**Saccharomyces cerevisiae NUP82 (Nucleoporin NUP82)**

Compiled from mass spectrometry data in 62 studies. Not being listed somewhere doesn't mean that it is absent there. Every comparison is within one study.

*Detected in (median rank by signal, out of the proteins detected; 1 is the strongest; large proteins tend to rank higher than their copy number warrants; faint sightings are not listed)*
cultured cells	no. 1500 of 3500 (54 studies, middle half 1200 to 1800)
meiotic cells	no. 1700 of 2600 (1 study)

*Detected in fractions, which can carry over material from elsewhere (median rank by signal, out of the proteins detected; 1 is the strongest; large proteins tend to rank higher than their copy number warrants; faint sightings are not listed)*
cultured cells, chromatin	no. 580 of 4300 (2 studies, 510 to 650)
cultured cells, 6,000 g pellet	no. 610 of 4000 (1 study)
cultured cells, mitochondria	no. 730 of 3000 (1 study)
cultured cells, crude membranes	no. 840 of 3500 (1 study)
cultured cells, 3,000 g pellet	no. 1100 of 3900 (1 study)

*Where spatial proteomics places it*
nuclear envelope	yeast cells
nucleus	yeast cells

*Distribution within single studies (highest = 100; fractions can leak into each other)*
fractions of cultured cells: 6,000 g pellet 100, 3,000 g pellet 59, 1,000 g pellet 29, 12,000 g pellet 22, down to cytosol 1

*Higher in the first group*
10 h vs 0 h in sporulation medium [diploid SK1 budding yeast cells]: 1.6x (n=3)

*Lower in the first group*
Zeocin vs untreated, in wild-type cells [chromatin fraction of alpha-factor G1-arrested Saccharomyces cerevisiae cells]: 1.5x (n=3)
42 °C for 60 min vs 25 °C, wild type [Saccharomyces cerevisiae cells]: 2.9x (n=3)

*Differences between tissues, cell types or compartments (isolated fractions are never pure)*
pellet vs supernatant fraction, unstressed [high-speed sedimentation fractions of cross-linked lysate of Saccharomyces cerevisiae cells expressing Myc-tagged Tpk3]: 4.1x higher (n=3)

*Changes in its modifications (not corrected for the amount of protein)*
T183 phosphorylation (P40368): nitrogen starvation vs exponential growth, wild type [Saccharomyces cerevisiae wild-type cells grown in synthetic dextrose complete medium]: 1.9x lower (n=6)